Title: Beta-hexosaminidase (HEXA), Chlorocebus sabaeus

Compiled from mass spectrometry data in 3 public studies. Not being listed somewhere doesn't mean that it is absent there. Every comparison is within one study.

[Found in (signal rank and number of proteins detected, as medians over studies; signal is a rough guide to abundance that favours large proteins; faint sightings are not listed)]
COS-7 cells [#1900 of 7900 (1 study)]
Vero E6 cells (Chlorocebus sabaeus with Severe acute respiratory syndrome coronavirus 2) [#2000 of 5300 (2 studies, 1700 to 2400)]

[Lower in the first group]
SARS-CoV-2 infection (24 h) vs mock [Vero E6 African green monkey kidney cells]: 1.5x (n=3)